## VTI1B, Vesicle transport through interaction with t-SNAREs homolog 1B in Homo sapiens (entries 1 to 210 of 632)

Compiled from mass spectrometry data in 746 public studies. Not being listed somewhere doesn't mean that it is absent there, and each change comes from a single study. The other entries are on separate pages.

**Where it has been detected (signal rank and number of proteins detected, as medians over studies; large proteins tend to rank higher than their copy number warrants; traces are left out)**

LS1034 cells — #490 of 7900 (1 study)
valve interstitial cells — #1300 of 7600 (1 study)
microglia — #1300 of 7200 (1 study)
LN-229 cells — #530 of 1100 (1 study)
TT cells — #1500 of 8100 (1 study)
synovial membrane — #1400 of 7000 (1 study)
SU.86.86 cells — #1600 of 7900 (1 study)
induced hepatocytes — #1400 of 5900 (1 study)
stratum corneum — #1200 of 3500 (1 study)
HPAF-II cells — #880 of 1900 (1 study)
MelJuSo cells — #1700 of 6700 (1 study)
cultured adipocytes — #1600 of 6000 (1 study)
NCI-H1975 cells — #1800 of 7900 (1 study)
occipital artery — #1400 of 4200 (1 study)
Panc 10.05 cells — #1600 of 5500 (1 study)
MCF7 and T47D cells — #1800 of 7400 (1 study)
H1975 cells — #1200 of 3000 (1 study)
temporal artery — #1400 of 4200 (1 study)
ABC-1 cells — #1300 of 3300 (1 study)
foreskin fibroblasts — #1900 of 7200 (1 study)
proximal tubular epithelial cells — #1800 of 6400 (1 study)
stem cell-derived islets — #1500 of 4700 (1 study)
hepatic stellate cells — #1800 of 6400 (1 study)
monocyte-derived macrophages — #1600 of 5000 (8 studies, middle half 1400 to 2300)
PC-3 cells — #1900 of 6900 (7 studies, 670 to 2200)
iPSC-derived macrophages — #1600 of 4500 (4 studies, 1300 to 2000)
colon goblet cells — #1900 of 6800 (1 study)
EBC-1 cells — #1700 of 5000 (2 studies, 1400 to 1900)
iris — #1200 of 2800 (1 study)
EA.hy926 cells — #2100 of 7900 (2 studies, 1700 to 2500)
BeWo b30 cells — #1500 of 4000 (1 study)
epithelium overlying fibroblastic foci — #1200 of 2500 (1 study)
skin organoid epidermis — #2000 of 7100 (1 study)
QBI-293 cells — #2000 of 7000 (1 study)
ERα-CALUX cells — #1700 of 4700 (1 study)
aortic endothelial cells — #2300 of 8600 (1 study)
LX-2 cells — #2100 of 7300 (2 studies, 1600 to 2700)
neural stem cells — #2300 of 8400 (2 studies, 2100 to 2500)
iPSC-derived midbrain dopaminergic neurons — #2100 of 6800 (2 studies, 2000 to 2100)
prefrontal cortex — #2300 of 8500 (1 study)
bronchoalveolar lavage fluid — #1700 of 4600 (1 study)
spleen — #1500 of 3200 (1 study)
COR-L24 cells — #2400 of 8500 (1 study)
SQ20B cells — #1500 of 3200 (1 study)
neutrophils — #1700 of 4100 (2 studies, 1600 to 1700)
KYSE-270 cells — #2400 of 8300 (1 study)
kidney tubules — #1800 of 5000 (1 study)
blood outgrowth endothelial cells — #2400 of 8300 (1 study)
brown adipocytes — #1400 of 3100 (1 study)
lung endothelial cells — #2400 of 8500 (1 study)
pancreatic islets — #2200 of 6900 (1 study)
hepatocyte-like cells — #1500 of 3300 (1 study)
IMR-90 cells — #2300 of 7500 (1 study)
HMC3 cells — #2400 of 8100 (2 studies, 1600 to 3200)
synovial fibroblasts — #1700 of 4100 (2 studies, 1200 to 2200)
kidney endothelial cells — #2500 of 8500 (1 study)
cardiac endothelial cells — #2500 of 8400 (1 study)
iPSC-derived dopaminergic neurons — #2500 of 8800 (1 study)
pericytes (Homo sapiens with Severe acute respiratory syndrome coronavirus 2) — #2200 of 6500 (1 study)
thoracic aorta — #2300 of 6800 (1 study)
liver endothelial cells — #2500 of 8400 (1 study)
Ewing sarcoma cells — #2300 of 7300 (1 study)
dentate gyrus — #1900 of 4900 (1 study)
intestine — #1300 of 2200 (1 study)
melanoma tumor — #1400 of 2700 (1 study)
pancreatic cancer cells — #2200 of 5900 (2 studies, 2000 to 2300)
intermediate monocytes — #1800 of 4100 (1 study)
dermal fibroblasts — #2100 of 5700 (9 studies, middle half 2000 to 2500)
subcutaneous adipose tissue — #1800 of 3900 (2 studies, 1500 to 2000)
prostate tumor orthograft (Homo sapiens with Mus musculus) — #1600 of 3000 (1 study)
Flp-In T-REx 293 cells — #2600 of 8300 (1 study)
OMM2.3 cells — #1700 of 3300 (1 study)
macrophages — #1800 of 3600 (2 studies, 1500 to 2000)
pericytes (Homo sapiens with Human immunodeficiency virus 1 with Severe acute respiratory syndrome coronavirus 2) — #2400 of 6500 (1 study)
RERF-LC-KJ cells — #1700 of 3300 (1 study)
iPSC-derived cardioids — #2000 of 4600 (1 study)
iPSC-derived neural cells — #2700 of 8300 (1 study)
JSQ-3 cells — #1700 of 3300 (1 study)
skin mast cells — #1600 of 2900 (1 study)
iPSC-derived cardiomyocytes — #2400 of 6200 (5 studies, 1400 to 3300)
bone marrow mesenchymal stromal cells — #2100 of 4800 (2 studies, 2000 to 2200)
lung — #2600 of 7300 (4 studies, 2200 to 3600)
astrocytes (Homo sapiens with Human immunodeficiency virus 1 with Severe acute respiratory syndrome coronavirus 2) — #2200 of 5600 (1 study)
pheochromocytoma cells — #1800 of 3600 (1 study)
HUVEC — #2800 of 8500 (3 studies, 2600 to 3500)
honeycomb cyst airway — #1800 of 3500 (1 study)
entorhinal cortex — #2100 of 4800 (1 study)
brain endothelial cells — #2800 of 8500 (1 study)
astrocytes (Homo sapiens with Severe acute respiratory syndrome coronavirus 2) — #2300 of 5600 (1 study)
adipose tissue mast cells — #1700 of 3000 (1 study)
SK-OV-3 cells — #2100 of 4800 (1 study)
N/TERT-1 keratinocytes — #2600 of 6900 (1 study)
skin-derived mast cells — #2000 of 4100 (1 study)
cardiac fibroblasts — #1900 of 3900 (1 study)
RKO cells — #2600 of 7100 (4 studies, 2300 to 2900)
colon organoids — #2700 of 7500 (1 study)
NCI-H2030 cells — #2500 of 6200 (1 study)
temporal cortex — #2300 of 5300 (1 study)
rectal cancer — #2000 of 4000 (1 study)
trophectoderm-like cells — #2900 of 8600 (1 study)
mature monocyte-derived dendritic cells — #1900 of 3800 (1 study)
blood — #1800 of 3400 (1 study)
ReN-derived astrocytes — #1500 of 2300 (1 study)
MCF-7 cells — #2500 of 6400 (19 studies, middle half 2000 to 2900)
HFFF2 cells — #2600 of 6700 (1 study)
SK-BR-3 cells — #2400 of 5700 (2 studies, 2000 to 2800)
induced pluripotent stem cells — #2800 of 7800 (11 studies, middle half 2600 to 3100)
perirhinal cortex — #2200 of 4900 (1 study)
bone marrow stromal stem cells — #1900 of 3700 (1 study)
pleura — #2400 of 5500 (1 study)
skull — #2100 of 4200 (2 studies, 1700 to 2500)
astrocytes — #2200 of 4800 (2 studies, 2000 to 2500)
T47D cells — #2500 of 5900 (3 studies, 2200 to 3100)
pancreatic ductal adenocarcinoma xenograft (Homo sapiens with Mus musculus) — #1700 of 2800 (1 study)
LNCaP AI cells — #2600 of 6700 (1 study)
iPSC-derived neurons — #2800 of 7500 (4 studies, 2400 to 4100)
embryoid bodies — #2700 of 7200 (1 study)
cardiac microtissue — #1900 of 3300 (1 study)
aortic smooth muscle cells — #2300 of 5300 (1 study)
U-87 MG cells — #2900 of 7900 (2 studies, 2600 to 3200)
CA1 region of hippocampus — #2400 of 5300 (1 study)
monocytes — #1900 of 3400 (2 studies, 1700 to 2100)
CD4+ CAR-T cells — #2300 of 5100 (1 study)
mesangial cells — #2700 of 6800 (1 study)
pancreatic neuroendocrine neoplasm — #2700 of 7000 (1 study)
mature monocyte-derived dendritic cells (Homo sapiens with human herpesvirus 2) — #2000 of 3800 (1 study)
hESC-derived organoids — #2800 of 7200 (1 study)
osteoblasts — #2800 of 7100 (1 study)
monocyte-derived mature dendritic cells — #2100 of 3900 (1 study)
vertebra — #2500 of 5700 (1 study)
AMO-1 cells — #2100 of 3900 (2 studies, 1200 to 2900)
BLM cells — #2900 of 7700 (1 study)
hepatic progenitor cells — #1900 of 3400 (1 study)
U2OS cells — #2700 of 6500 (14 studies, middle half 2200 to 3300)
cortical organoids — #2300 of 4900 (3 studies, 1700 to 3100)
mature monocyte-derived dendritic cells (Homo sapiens with human herpesvirus 1) — #2100 of 3800 (1 study)
exocrine pancreas — #2600 of 5800 (2 studies, 2200 to 2900)
adrenal gland — #2800 of 6900 (2 studies, 2000 to 3600)
SK-MEL-147 cells — #3000 of 8000 (1 study)
hippocampus — #2500 of 5300 (1 study)
DU145 cells — #2700 of 6200 (2 studies, 2400 to 3000)
lentoid bodies — #3200 of 8700 (1 study)
HepG2 cells — #3000 of 7700 (13 studies, middle half 2700 to 3600)
SCC-25 cells — #2000 of 3300 (1 study)
gastric cancer cell lines — #3000 of 7500 (1 study)
A549 cells (Homo sapiens with Influenza B virus) — #2500 of 5300 (1 study)
small airway — #1800 of 2600 (1 study)
exocrine pancreas parenchyma — #2600 of 5900 (1 study)
NB1 cells — #3200 of 8300 (2 studies, 2500 to 3800)
BT-474 cells — #2700 of 6100 (3 studies, 2000 to 2700)
Caco-2 cells — #2600 of 5700 (4 studies, 1500 to 3900)
monocyte-derived mature dendritic cells (Homo sapiens with Human alphaherpesvirus 2) — #2200 of 3900 (1 study)
hepatocytes — #2400 of 4800 (4 studies, 1900 to 2900)
SCC61 cells — #2000 of 3300 (1 study)
induced neurons — #3000 of 7600 (3 studies, 1700 to 3600)
T-REx-293 cells — #3300 of 8900 (1 study)
pericytes — #2800 of 6500 (1 study)
OECM-1 cells — #2900 of 6700 (1 study)
monocyte-derived mature dendritic cells (Homo sapiens with Human alphaherpesvirus 1) — #2200 of 3900 (1 study)
CHME3 cells — #2200 of 3800 (1 study)
SW1463 cells — #3200 of 8600 (1 study)
breast — #2700 of 5900 (3 studies, 1800 to 3900)
SET-2 cells — #2700 of 5900 (1 study)
QH cells — #2100 of 3500 (1 study)
THP-1 macrophages — #2600 of 5600 (4 studies, 2200 to 4700)
TEX cells — #2900 of 6800 (1 study)
keratinocytes — #2300 of 4300 (3 studies, 1800 to 3100)
OE19 cells — #2000 of 3200 (1 study)
Huh7 cells (Homo sapiens with Severe acute respiratory syndrome coronavirus 2) — #3100 of 7600 (1 study)
kidney cortex — #2800 of 6200 (1 study)
blood neutrophils — #2200 of 4000 (5 studies, 1800 to 2900)
iPSC-derived astrocytes (Homo sapiens with JC polyomavirus) — #3100 of 7600 (1 study)
Hs 578T cells — #2700 of 5800 (1 study)
mesenchymal stem cells — #2900 of 6800 (3 studies, 1700 to 3600)
transplanted colon organoids — #2400 of 4700 (1 study)
Huh7 cells (Homo sapiens with MERS coronavirus) — #3000 of 6900 (1 study)
left ventricle — #2800 of 6200 (3 studies, 2600 to 4700)
HFF-1 cells — #2600 of 5400 (3 studies, 2400 to 3100)
OCI cells — #1800 of 2600 (1 study)
endothelial colony forming cells — #3300 of 8300 (1 study)
iPSC-derived cardiac cells — #3000 of 6800 (1 study)
naive pluripotent stem cells — #2400 of 4300 (1 study)
SW480 cells — #3000 of 6900 (7 studies, 1000 to 3600)
3D bone model — #2100 of 3300 (1 study)
pluripotent stem cell-derived neurons — #2300 of 4100 (1 study)
AGS cells — #2600 of 5300 (3 studies, 2300 to 3200)
jejunal enterocytes — #2800 of 6200 (1 study)
pancreas — #2900 of 6200 (3 studies, 1900 to 3400)
UPMD2 cells — #2000 of 3200 (1 study)
breast tumor — #2500 of 4700 (4 studies, 1700 to 2700)
Huh7 cells — #3200 of 7600 (7 studies, 2500 to 4500)
cerebral organoids — #3100 of 7200 (4 studies, 2800 to 3300)
cerebral cortex — #2700 of 5500 (3 studies, 2400 to 3600)
HFF-1 cells (Homo sapiens with Human betaherpesvirus 5) — #2600 of 5100 (1 study)
cholangiocytes — #3200 of 7500 (1 study)
SCC13 cells — #2400 of 4400 (1 study)
iPSC-derived astrocytes — #3000 of 6800 (4 studies, 2300 to 3700)
limbal epithelial stem cells — #2400 of 4100 (1 study)
glioblastoma cells — #3000 of 6800 (4 studies, 1900 to 4800)
brain microvascular endothelial cells — #2600 of 5100 (4 studies, 2100 to 3200)
CD8+ CAR-T cells — #2900 of 6400 (1 study)
leukemic stem/progenitor cells — #3300 of 7800 (1 study)
A549-hACE2 cells (Homo sapiens with Severe acute respiratory syndrome coronavirus 2) — #3000 of 6700 (1 study)
OV231 cells — #3100 of 7200 (1 study)
PNT1A cells — #2700 of 5300 (1 study)
A549-hACE2 cells — #3000 of 6700 (1 study)
kidney — #2500 of 4500 (3 studies, 2300 to 2500)
HaCaT cells — #3500 of 9000 (2 studies, 3500 to 3600)
SKOV3-IP1 cells — #3000 of 6300 (1 study)
granulosa cells — #2500 of 4600 (1 study)